## BT_4690 (Alpha-amylase), Bacteroides thetaiotaomicron

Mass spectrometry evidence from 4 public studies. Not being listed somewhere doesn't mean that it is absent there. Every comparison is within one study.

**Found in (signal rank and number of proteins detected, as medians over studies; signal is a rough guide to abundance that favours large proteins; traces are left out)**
cultured cells (Bacteroides thetaiotaomicron with Agathobacter rectalis) [rank 490 of 2000 (1 study)]
cultured cells [rank 490 of 1900 (4 studies, 380 to 700)]

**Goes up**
whole cells of Bacteroides thetaiotaomicron VPI-5482; BT1221 (G6PDH) deletion vs wild type: 8.7× (n=6)
whole cells of Bacteroides thetaiotaomicron VPI-5482; rokA (glucokinase) deletion vs wild type: 9.6× (n=5)
whole cells of Bacteroides thetaiotaomicron VPI-5482; rokA deletion in ppGpp0 background vs ppGpp0 alone: 5.2× (n=6)

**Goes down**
whole cells of Bacteroides thetaiotaomicron VPI-5482; ppGpp0 in rokA deletion vs rokA deletion alone: 2.2× (n=5)